**C4B63_6g573 – Leucine zipper transcription factor-like protein 1 in Trypanosoma cruzi**

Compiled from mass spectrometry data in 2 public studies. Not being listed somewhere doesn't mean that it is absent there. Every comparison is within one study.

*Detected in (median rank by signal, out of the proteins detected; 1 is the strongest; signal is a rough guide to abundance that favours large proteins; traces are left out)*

* trypomastigotes; rank 1300 of 2300 (1 study)

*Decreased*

* metacyclic trypomastigotes vs epimastigotes, in Trypanosoma cruzi Sylvio X10 metacyclic trypomastigotes purified from culture vs Trypanosoma cruzi Sylvio X10 epimastigotes from axenic culture: 2× (n=4)
* cell-derived trypomastigotes vs epimastigotes, in Trypanosoma cruzi Sylvio X10 cell culture-derived trypomastigotes from infected H9-C2 cardiomyocyte cultures vs Trypanosoma cruzi Sylvio X10 epimastigotes from axenic culture: 2× (n=4)